Title: Xenopus tropicalis RAB2A, member RAS oncogene family (rab2a) [F7A3D5]

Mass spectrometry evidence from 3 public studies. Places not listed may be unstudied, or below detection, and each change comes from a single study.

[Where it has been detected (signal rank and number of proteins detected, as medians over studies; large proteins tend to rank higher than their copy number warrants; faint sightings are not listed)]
• back skin [no. 590 of 2100 (1 study)]
• embryo [no. 620 of 1900 (1 study)]
• toe tip [no. 840 of 2300 (1 study)]
• toe tip with claw [no. 910 of 2100 (1 study)]

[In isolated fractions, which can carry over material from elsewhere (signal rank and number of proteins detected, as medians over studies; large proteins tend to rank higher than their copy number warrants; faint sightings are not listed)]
• skin, stratum corneum [no. 270 of 1200 (1 study)]

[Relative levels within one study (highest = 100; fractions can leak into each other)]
• back skin 100, toe tip 47, toe tip with claw 38

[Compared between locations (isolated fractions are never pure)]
• clawless outer toe tips vs back skin, in Xenopus tropicalis: 2.1x lower (n=3)
• clawed inner toe tips vs back skin, in Xenopus tropicalis: 2.2x lower (n=3)